Bos taurus KIF21A – Kinesin family member 21A

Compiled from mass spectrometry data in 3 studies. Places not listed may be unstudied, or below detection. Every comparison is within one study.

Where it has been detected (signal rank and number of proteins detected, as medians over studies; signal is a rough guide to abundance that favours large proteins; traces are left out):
arcuate nucleus [rank 170 of 4300 (1 study)]
anterior pituitary [rank 900 of 3800 (1 study)]

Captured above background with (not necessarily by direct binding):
anti-alpha4s pull-down vs OX8 control antibody pull-down [immunoprecipitates from bovine testis]: 9.2× (n=4)